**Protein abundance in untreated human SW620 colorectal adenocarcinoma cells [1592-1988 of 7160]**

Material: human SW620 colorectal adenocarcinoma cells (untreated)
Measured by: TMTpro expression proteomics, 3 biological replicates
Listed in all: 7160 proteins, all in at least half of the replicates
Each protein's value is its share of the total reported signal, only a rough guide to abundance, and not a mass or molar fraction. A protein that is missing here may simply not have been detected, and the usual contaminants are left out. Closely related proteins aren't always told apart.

Symbol	Protein name	Abundance (ppm)
GNAI2	Guanine nucleotide-binding protein G(i) subunit alpha-2	98
HEBP2	Heme-binding protein 2	98
ANLN	Anillin	98
AHCYL1	S-adenosylhomocysteine hydrolase-like protein 1	98
ENO3	Beta-enolase	98
TERF2IP	Telomeric repeat-binding factor 2-interacting protein 1	98
MRPL3	Large ribosomal subunit protein uL3m	98
MRPS35	Small ribosomal subunit protein mS35	97
SNX12	Sorting nexin-12	97
SNX5	Sorting nexin-5	97
CD46	Membrane cofactor protein	97
CCS	Copper chaperone for superoxide dismutase	97
WASF2	Actin-binding protein WASF2	97
CHERP	Calcium homeostasis endoplasmic reticulum protein	97
CPSF3	Cleavage and polyadenylation specificity factor subunit 3	97
SUPT6H	Transcription elongation factor SPT6	97
CDC73	Parafibromin	97
CEP55	Centrosomal protein of 55 kDa	97
CLPX	ATP-dependent clpX-like chaperone, mitochondrial	97
UBA5	Ubiquitin-like modifier-activating enzyme 5	96
PAF1	RNA polymerase II-associated factor 1 homolog	96
LSM7	U6 snRNA-associated Sm-like protein LSm7	96
NCBP2	Nuclear cap-binding protein subunit 2	96
TXNRD2	Thioredoxin reductase 2, mitochondrial	96
AASDHPPT	L-aminoadipate-semialdehyde dehydrogenase-phosphopantetheinyl transferase	96
MRPS25	Small ribosomal subunit protein mS25	96
JUP	Junction plakoglobin	96
LSM14B	Protein LSM14 homolog B	96
NCBP1	Nuclear cap-binding protein subunit 1	96
GORASP2	Golgi reassembly-stacking protein 2	96
HLA-C	HLA class I histocompatibility antigen, C alpha chain	95
RPIA	Ribose-5-phosphate isomerase	95
MRPL58	Large ribosomal subunit protein mL62	95
PRPF3	U4/U6 small nuclear ribonucleoprotein Prp3	95
CAB39	Calcium-binding protein 39	95
SQOR	Sulfide:quinone oxidoreductase, mitochondrial	95
DDX19B	ATP-dependent RNA helicase DDX19B	95
CLIP1	CAP-Gly domain-containing linker protein 1	95
C2CD5	C2 domain-containing protein 5	95
IPO9	Importin-9	95
SEC63	Translocation protein SEC63 homolog	95
ENSA	Alpha-endosulfine	95
EHD4	EH domain-containing protein 4	94
HDAC1	Histone deacetylase 1	94
ELP1	Elongator complex protein 1	94
PGLS	6-phosphogluconolactonase	94
LAMTOR1	Ragulator complex protein LAMTOR1	94
OXSR1	Serine/threonine-protein kinase OSR1	94
IDH3B	Isocitrate dehydrogenase [NAD] subunit beta, mitochondrial	94
DCTD	Deoxycytidylate deaminase	94
PBK	Lymphokine-activated killer T-cell-originated protein kinase	94
SMARCB1	SWI/SNF-related matrix-associated actin-dependent regulator of chromatin subfamily B member 1	93
FHL2	Four and a half LIM domains protein 2	93
UBXN7	UBX domain-containing protein 7	93
SLTM	SAFB-like transcription modulator	92
ZNF106	Zinc finger protein 106	92
MRPL28	Large ribosomal subunit protein bL28m	92
PAPOLA	Poly(A) polymerase alpha	92
MAD2L1	Mitotic spindle assembly checkpoint protein MAD2A	92
ACY1	Aminoacylase-1	92
HTATIP2	Protein HTATIP2	91
SMU1	WD40 repeat-containing protein SMU1	91
SNRPG	Small nuclear ribonucleoprotein G	91
NPLOC4	Nuclear protein localization protein 4 homolog	91
NCOA5	Nuclear receptor coactivator 5	91
CRIP1	Cysteine-rich protein 1	91
YY1	Transcriptional repressor protein YY1	91
MIX23	Protein MIX23	91
SSR1	Translocon-associated protein subunit alpha	91
LRPAP1	Alpha-2-macroglobulin receptor-associated protein	91
CARM1	Histone-arginine methyltransferase CARM1	91
CD151	CD151 antigen	90
PITPNB	Phosphatidylinositol transfer protein beta isoform	90
OCIAD2	OCIA domain-containing protein 2	90
CIAO1	Probable cytosolic iron-sulfur protein assembly protein CIAO1	90
PMM2	Phosphomannomutase 2	90
PDXDC1	Pyridoxal-dependent decarboxylase domain-containing protein 1	90
RB1	Retinoblastoma-associated protein	90
DHFR	Dihydrofolate reductase	89
SYNGR2	Synaptogyrin-2	89
CDC123	Translation initiation factor eIF2 assembly protein	89
CTNNBL1	Beta-catenin-like protein 1	89
XPO5	Exportin-5	89
XAB2	Pre-mRNA-splicing factor SYF1	89
EXOSC6	Exosome complex component MTR3	89
RRP15	RRP15-like protein	89
THOC6	THO complex subunit 6	89
PMVK	Phosphomevalonate kinase	89
FDXR	NADPH:adrenodoxin oxidoreductase, mitochondrial	89
TWF1	Twinfilin-1	89
NHP2	H/ACA ribonucleoprotein complex subunit 2	88
TAX1BP3	Tax1-binding protein 3	88
PSMG1	Proteasome assembly chaperone 1	88
POP1	Ribonucleases P/MRP protein subunit POP1	88
RNPS1	RNA-binding protein with serine-rich domain 1	88
BMS1	Ribosome biogenesis protein BMS1 homolog	88
ATP6V0D1	V-type proton ATPase subunit d 1	88
RRP9	U3 small nucleolar RNA-interacting protein 2	88
MESD	LRP chaperone MESD	88
LMAN1	Protein ERGIC-53	88
SNAP29	Synaptosomal-associated protein 29	88
B2M	Beta-2-microglobulin	87
GET3	ATPase GET3	87
CASP2	Caspase-2	87
NSDHL	Sterol-4-alpha-carboxylate 3-dehydrogenase, decarboxylating	87
PLRG1	Pleiotropic regulator 1	87
SMN1	Survival motor neuron protein	87
GIGYF2	GRB10-interacting GYF protein 2	87
CSTF3	Cleavage stimulation factor subunit 3	87
LANCL1	Glutathione S-transferase LANCL1	87
COPS5	COP9 signalosome complex subunit 5	87
PPP3R1	Calcineurin subunit B type 1	87
SEC24C	Protein transport protein Sec24C	87
TCERG1	Transcription elongation regulator 1	86
WDR5	WD repeat-containing protein 5	86
CYB5R3	NADH-cytochrome b5 reductase 3	86
LMCD1	LIM and cysteine-rich domains protein 1	86
CHMP5	Charged multivesicular body protein 5	86
FIP1L1	Pre-mRNA 3'-end-processing factor FIP1	86
SEC62	Translocation protein SEC62	86
MDC1	Mediator of DNA damage checkpoint protein 1	86
KRAS	GTPase KRas	86
MAIP1	m-AAA protease-interacting protein 1, mitochondrial	86
RAB2A	Ras-related protein Rab-2A	86
DSG2	Desmoglein-2	86
FAF1	FAS-associated factor 1	86
MLEC	Malectin	85
TOR1AIP1	Torsin-1A-interacting protein 1	85
GRWD1	Glutamate-rich WD repeat-containing protein 1	85
FN3KRP	Ketosamine-3-kinase	85
TRMT61A	tRNA (adenine(58)-N(1))-methyltransferase catalytic subunit TRMT61A	85
AIFM2	Ferroptosis suppressor protein 1	85
CSTB	Cystatin-B	85
ATXN10	Ataxin-10	85
IDI1	Isopentenyl-diphosphate Delta-isomerase 1	85
SPAG9	C-Jun-amino-terminal kinase-interacting protein 4	85
DNPEP	Aspartyl aminopeptidase	84
IWS1	Protein IWS1 homolog	84
GCLC	Glutamate--cysteine ligase catalytic subunit	84
FKBP11	Peptidyl-prolyl cis-trans isomerase FKBP11	84
CRKL	Crk-like protein	84
MRRF	Ribosome-recycling factor, mitochondrial	84
SRI	Sorcin	84
SEC11A	Signal peptidase complex catalytic subunit SEC11A	84
CHDH	Choline dehydrogenase, mitochondrial	83
ALDH16A1	Aldehyde dehydrogenase family 16 member A1	83
C9orf78	Splicing factor C9orf78	83
NUP107	Nuclear pore complex protein Nup107	83
PPWD1	Peptidylprolyl isomerase domain and WD repeat-containing protein 1	83
NDUFA2	NADH dehydrogenase [ubiquinone] 1 alpha subcomplex subunit 2	83
TPPP3	Tubulin polymerization-promoting protein family member 3	83
USP15	Ubiquitin carboxyl-terminal hydrolase 15	83
CPT1A	Carnitine O-palmitoyltransferase 1, liver isoform	83
FAHD2A	Oxaloacetate tautomerase FAHD2A, mitochondrial	83
FKBP8	Peptidyl-prolyl cis-trans isomerase FKBP8	83
PHOX2B	Paired mesoderm homeobox protein 2B	83
CHCHD2	Coiled-coil-helix-coiled-coil-helix domain-containing protein 2	83
ZNF706	Zinc finger protein 706	83
C19orf53	Leydig cell tumor 10 kDa protein homolog	83
FLNC	Filamin-C	82
PBRM1	Protein polybromo-1	82
NDUFS5	NADH dehydrogenase [ubiquinone] iron-sulfur protein 5	82
CSNK2B	Casein kinase II subunit beta	82
HGS	Hepatocyte growth factor-regulated tyrosine kinase substrate	82
CAVIN1	Caveolae-associated protein 1	82
TBL3	Transducin beta-like protein 3	82
ECI2	Enoyl-CoA delta isomerase 2	82
ME2	NAD-dependent malic enzyme, mitochondrial	82
ALDH5A1	Succinate-semialdehyde dehydrogenase, mitochondrial	82
ECHDC1	Ethylmalonyl-CoA decarboxylase	82
DDAH2	Putative hydrolase DDAH2	81
QTRT2	Queuine tRNA-ribosyltransferase accessory subunit 2	81
CSK	Tyrosine-protein kinase CSK	81
UBXN1	UBX domain-containing protein 1	81
LACTB2	Endoribonuclease LACTB2	81
MPHOSPH6	M-phase phosphoprotein 6	81
ECPAS	Proteasome adapter and scaffold protein ECM29	81
AP1M1	AP-1 complex subunit mu-1	81
DBR1	Lariat debranching enzyme	81
ADD1	Alpha-adducin	81
WDR18	WD repeat-containing protein 18	81
PARN	Poly(A)-specific ribonuclease PARN	81
TRIP13	Pachytene checkpoint protein 2 homolog	81
RTF1	RNA polymerase-associated protein RTF1 homolog	81
SACM1L	Phosphatidylinositol-3-phosphatase SAC1	81
HMGN4	High mobility group nucleosome-binding domain-containing protein 4	81
MEMO1	Protein MEMO1	80
GTPBP4	GTP-binding protein 4	80
CTCF	Transcriptional repressor CTCF	80
SRPK1	SRSF protein kinase 1	80
UFL1	E3 UFM1-protein ligase 1	80
NOP10	H/ACA ribonucleoprotein complex subunit 3	80
FTH1	Ferritin heavy chain	80
ESF1	ESF1 homolog	80
SRSF9	Serine/arginine-rich splicing factor 9	80
ARPIN	Arpin	80
UBE2G1	Ubiquitin-conjugating enzyme E2 G1	80
EIF2B2	Translation initiation factor eIF2B subunit beta	80
RBBP5	Retinoblastoma-binding protein 5	80
EXOSC5	Exosome complex component RRP46	79
PLCG1	1-phosphatidylinositol 4,5-bisphosphate phosphodiesterase gamma-1	79
GRIPAP1	GRIP1-associated protein 1	79
CWC27	Spliceosome-associated protein CWC27 homolog	79
GATAD2B	Transcriptional repressor p66-beta	79
THOC1	THO complex subunit 1	79
MAP1B	Microtubule-associated protein 1B	79
IGBP1	Immunoglobulin-binding protein 1	79
NDUFA5	NADH dehydrogenase [ubiquinone] 1 alpha subcomplex subunit 5	79
SRA1	Steroid receptor RNA activator 1	79
PATL1	Protein PAT1 homolog 1	79
SDF4	45 kDa calcium-binding protein	79
UBE2S	Ubiquitin-conjugating enzyme E2 S	79
PTK7	Inactive tyrosine-protein kinase 7	79
M6PR	Cation-dependent mannose-6-phosphate receptor	79
SEC22B	Vesicle-trafficking protein SEC22b	79
NSA2	Ribosome biogenesis protein NSA2 homolog	79
STK26	Serine/threonine-protein kinase 26	79
IPO4	Importin-4	79
HEBP1	Heme-binding protein 1	79
PPP1R10	Serine/threonine-protein phosphatase 1 regulatory subunit 10	78
H2AC20	Histone H2A type 2-C	78
TRNT1	CCA tRNA nucleotidyltransferase 1, mitochondrial	78
PDCD4	Programmed cell death protein 4	78
FRG1	Protein FRG1	78
WDR46	WD repeat-containing protein 46	78
MRPS11	Small ribosomal subunit protein uS11m	78
ARID1A	AT-rich interactive domain-containing protein 1A	78
NIF3L1	NIF3-like protein 1	78
NDUFA7	NADH dehydrogenase [ubiquinone] 1 alpha subcomplex subunit 7	77
PSMD9	26S proteasome non-ATPase regulatory subunit 9	77
RP2	Protein XRP2	77
AP3B1	AP-3 complex subunit beta-1	77
CASP3	Caspase-3	77
RNMT	mRNA cap guanine-N(7) methyltransferase	77
DHX16	Pre-mRNA-splicing factor ATP-dependent RNA helicase DHX16	77
GBE1	1,4-alpha-glucan-branching enzyme	77
RTF2	Replication termination factor 2	77
PFDN5	Prefoldin subunit 5	77
PPIL4	Peptidyl-prolyl cis-trans isomerase-like 4	77
CHMP1B	Charged multivesicular body protein 1b	77
RHOG	Rho-related GTP-binding protein RhoG	77
BAIAP2L1	BAR/IMD domain-containing adapter protein 2-like 1	77
GYG1	Glycogenin-1	77
FAM111B	Serine protease FAM111B	77
SLC25A24	Mitochondrial adenyl nucleotide antiporter SLC25A24	77
AKAP12	A-kinase anchor protein 12	77
CUL5	Cullin-5	77
CYFIP1	Cytoplasmic FMR1-interacting protein 1	76
RFC1	Replication factor C subunit 1	76
CHEK1	Serine/threonine-protein kinase Chk1	76
ZC3H4	Zinc finger CCCH domain-containing protein 4	76
CRMP1	Dihydropyrimidinase-related protein 1	76
AP2B1	AP-2 complex subunit beta	76
H3-3A	Histone H3.3	76
GRHPR	Glyoxylate reductase/hydroxypyruvate reductase	76
PUM1	Pumilio homolog 1	76
MAP7D3	MAP7 domain-containing protein 3	76
SARG	Specifically androgen-regulated gene protein	76
DIP2B	Disco-interacting protein 2 homolog B	76
CD109	CD109 antigen	76
SNX9	Sorting nexin-9	75
UTP15	U3 small nucleolar RNA-associated protein 15 homolog	75
FAM50A	Protein FAM50A	75
MRPS27	Small ribosomal subunit protein mS27	75
SLC16A3	Monocarboxylate transporter 4	75
USP39	Ubiquitin carboxyl-terminal hydrolase 39	75
QNG1	Queuosine 5'-phosphate N-glycosylase/hydrolase	75
ATP5ME	ATP synthase F(0) complex subunit e, mitochondrial	75
OGA	Protein O-GlcNAcase	75
SLK	STE20-like serine/threonine-protein kinase	75
KIF3C	Kinesin-like protein KIF3C	75
RALB	Ras-related protein Ral-B	75
PREPL	Prolyl endopeptidase-like	75
UBQLN1	Ubiquilin-1	75
ANKRD28	Serine/threonine-protein phosphatase 6 regulatory ankyrin repeat subunit A	75
TACC3	Transforming acidic coiled-coil-containing protein 3	75
CEP170	Centrosomal protein of 170 kDa	75
UBE3A	Ubiquitin-protein ligase E3A	74
EIF2B3	Translation initiation factor eIF2B subunit gamma	74
TSR2	Pre-rRNA-processing protein TSR2 homolog	74
RCOR1	REST corepressor 1	74
PALD1	Paladin	74
MDK	Midkine	74
GOLGA3	Golgin subfamily A member 3	74
ESYT2	Extended synaptotagmin-2	74
RBM22	Pre-mRNA-splicing factor RBM22	74
CDK11B	Cyclin-dependent kinase 11B	74
SMARCD2	SWI/SNF-related matrix-associated actin-dependent regulator of chromatin subfamily D member 2	74
MYO5A	Unconventional myosin-Va	74
STIM1	Stromal interaction molecule 1	74
RTN4	Reticulon-4	74
AP3D1	AP-3 complex subunit delta-1	74
ATP5MK	ATP synthase F(0) complex subunit k, mitochondrial	74
MORF4L1	Mortality factor 4-like protein 1	74
CTBP1	C-terminal-binding protein 1	73
GPX1	Glutathione peroxidase 1	73
GALK1	Galactokinase	73
NDUFS3	NADH dehydrogenase [ubiquinone] iron-sulfur protein 3, mitochondrial	73
PDCD10	Programmed cell death protein 10	73
AHCTF1	Protein ELYS	73
ARGLU1	Arginine and glutamate-rich protein 1	73
FXR2	RNA-binding protein FXR2	73
PWP1	Periodic tryptophan protein 1 homolog	73
TMF1	TATA element modulatory factor	73
FAM98B	Protein FAM98B	73
ADI1	Acireductone dioxygenase	72
CGGBP1	CGG triplet repeat-binding protein 1	72
NRDC	Nardilysin	72
GLA	Alpha-galactosidase A	72
ENY2	Transcription and mRNA export factor ENY2	72
SUMO3	Small ubiquitin-related modifier 3	72
TMED9	Transmembrane emp24 domain-containing protein 9	72
ARF5	ADP-ribosylation factor 5	72
NOP16	Nucleolar protein 16	72
QTRT1	Queuine tRNA-ribosyltransferase catalytic subunit 1	72
COPS8	COP9 signalosome complex subunit 8	72
GPRIN1	G protein-regulated inducer of neurite outgrowth 1	72
SLC25A11	Mitochondrial 2-oxoglutarate/malate carrier protein	71
PSMB3	Proteasome subunit beta type-3	71
NCAPG	Condensin complex subunit 3	71
SPOUT1	28S rRNA (uridine-N(3))-methyltransferase	71
PPP1CB	Serine/threonine-protein phosphatase PP1-beta catalytic subunit	71
ABHD10	Palmitoyl-protein thioesterase ABHD10, mitochondrial	71
ISOC1	Isochorismatase domain-containing protein 1	71
NDUFA6	NADH dehydrogenase [ubiquinone] 1 alpha subcomplex subunit 6	71
NUDCD2	NudC domain-containing protein 2	71
DDX54	ATP-dependent RNA helicase DDX54	71
SOX2	Transcription factor SOX-2	71
HACD3	Very-long-chain (3R)-3-hydroxyacyl-CoA dehydratase 3	71
MRPL2	Large ribosomal subunit protein uL2m	71
RTCA	RNA 3'-terminal phosphate cyclase	71
CNOT1	CCR4-NOT transcription complex subunit 1	71
ANKHD1	Ankyrin repeat and KH domain-containing protein 1	71
EXOSC2	Exosome complex component RRP4	71
NCKAP1	Nck-associated protein 1	70
ARIH1	E3 ubiquitin-protein ligase ARIH1	70
ACOT1	Acyl-coenzyme A thioesterase 1	70
SF3B6	Splicing factor 3B subunit 6	70
CKS2	Cyclin-dependent kinases regulatory subunit 2	70
SLC4A1AP	Kanadaptin	70
PRRC1	Protein PRRC1	70
CHID1	Chitinase domain-containing protein 1	70
CEBPZ	CCAAT/enhancer-binding protein zeta	70
ARFGEF2	Brefeldin A-inhibited guanine nucleotide-exchange protein 2	70
SEC61A1	Protein transport protein Sec61 subunit alpha isoform 1	70
SON	Protein SON	70
CCDC86	Coiled-coil domain-containing protein 86	70
NUP88	Nuclear pore complex protein Nup88	70
SCAF4	SR-related and CTD-associated factor 4	70
POLR1C	DNA-directed RNA polymerases I and III subunit RPAC1	69
STAG2	Cohesin subunit SA-2	69
NUP37	Nucleoporin Nup37	69
GPX2	Glutathione peroxidase 2	69
CPSF2	Cleavage and polyadenylation specificity factor subunit 2	69
FUNDC2	FUN14 domain-containing protein 2	69
ATP6V1C1	V-type proton ATPase subunit C 1	69
ADAM10	Disintegrin and metalloproteinase domain-containing protein 10	69
ACAD9	Complex I assembly factor ACAD9, mitochondrial	69
UTP4	U3 small nucleolar RNA-associated protein 4 homolog	69
MRPL22	Large ribosomal subunit protein uL22m	69
IRF2BP2	Interferon regulatory factor 2-binding protein 2	69
APPL1	DCC-interacting protein 13-alpha	69
NDUFB10	NADH dehydrogenase [ubiquinone] 1 beta subcomplex subunit 10	69
SUPV3L1	ATP-dependent RNA helicase SUPV3L1, mitochondrial	69
SAAL1	Protein SAAL1	69
NCBP3	Nuclear cap-binding protein subunit 3	68
CLIP2	CAP-Gly domain-containing linker protein 2	68
CRYZ	Quinone oxidoreductase	68
KIF2A	Kinesin-like protein KIF2A	68
RSRC2	Arginine/serine-rich coiled-coil protein 2	68
PUM3	Pumilio homolog 3	68
SMCHD1	Structural maintenance of chromosomes flexible hinge domain-containing protein 1	68
KDM2A	Lysine-specific demethylase 2A	68
MAGT1	Dolichyl-diphosphooligosaccharide--protein glycosyltransferase subunit MAGT1	68
SDF2L1	Stromal cell-derived factor 2-like protein 1	68
NDUFV2	NADH dehydrogenase [ubiquinone] flavoprotein 2, mitochondrial	68
COLGALT1	Procollagen galactosyltransferase 1	68
MOB1A	MOB kinase activator 1A	68
NOC3L	Nucleolar complex protein 3 homolog	68
BCAS2	Pre-mRNA-splicing factor SPF27	68
PCID2	PCI domain-containing protein 2	68
WDR3	WD repeat-containing protein 3	68
UBE2C	Ubiquitin-conjugating enzyme E2 C	68
MRPL17	Large ribosomal subunit protein bL17m	68
UQCRQ	Cytochrome b-c1 complex subunit 8	68
TACC1	Transforming acidic coiled-coil-containing protein 1	68
MAVS	Mitochondrial antiviral-signaling protein	67
YLPM1	YLP motif-containing protein 1	67
ATRX	Transcriptional regulator ATRX	67
PSMF1	Proteasome inhibitor PI31 subunit	67
CSTF1	Cleavage stimulation factor subunit 1	67
GNL2	Nucleolar GTP-binding protein 2	67
UCK2	Uridine-cytidine kinase 2	67
DST	Dystonin	67
ASAH1	Acid ceramidase	67
MRPL37	Large ribosomal subunit protein mL37	67
HOOK1	Protein Hook homolog 1	67